Pseudomonas aeruginosa fusA (Elongation factor G 1) [Q9HWD2]

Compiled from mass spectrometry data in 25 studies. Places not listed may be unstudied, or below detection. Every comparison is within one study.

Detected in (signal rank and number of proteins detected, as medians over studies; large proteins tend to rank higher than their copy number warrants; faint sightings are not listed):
- cultured cells (Pseudomonas aeruginosa with Pseudomonas phage phiKZ) — no. 8 of 3000 (2 studies, 4 to 13)
- cultured cells (Pseudomonas aeruginosa with Pseudomonas phage WCHPA-P1) — no. 11 of 3400 (1 study)
- cultured cells — no. 20 of 2300 (16 studies, middle half 8 to 38)
- intracellular in epithelial cells (Pseudomonas aeruginosa with Homo sapiens) — no. 39 of 4200 (1 study)

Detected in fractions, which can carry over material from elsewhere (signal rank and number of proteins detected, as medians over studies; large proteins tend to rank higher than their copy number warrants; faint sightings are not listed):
- cultured cells, soluble fraction — no. 26 of 2200 (1 study)
- cultured cells, culture medium — no. 14 of 440 (3 studies, 11 to 41)
- cultured cells, membranes — no. 68 of 3600 (1 study)
- cultured cells, extracellular vesicles — no. 130 of 1500 (2 studies, 120 to 130)
- cultured cells, outer membrane — no. 99 of 490 (1 study)

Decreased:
- carbenicillin (4 h) vs untreated 4 h control, in Pseudomonas aeruginosa clinical isolate LESB58 grown in cation-adjusted Mueller-Hinton broth: 1.6x (n=4)